**TG 22:6_38:2**

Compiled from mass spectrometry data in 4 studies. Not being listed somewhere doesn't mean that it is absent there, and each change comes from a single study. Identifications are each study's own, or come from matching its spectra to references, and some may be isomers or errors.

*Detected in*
liver (Mus musculus); 1 study
liver tumor (Mus musculus); 1 study
brain (Mus musculus); 1 study
cortex (Mus musculus); 1 study

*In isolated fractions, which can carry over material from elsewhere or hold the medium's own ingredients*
SH-SY5Y cells, endolysosomes (Homo sapiens); 1 study

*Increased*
liver of adult male C57BL/6N mice | high fat diet vs control diet, both PBS injected | 10× (n=4)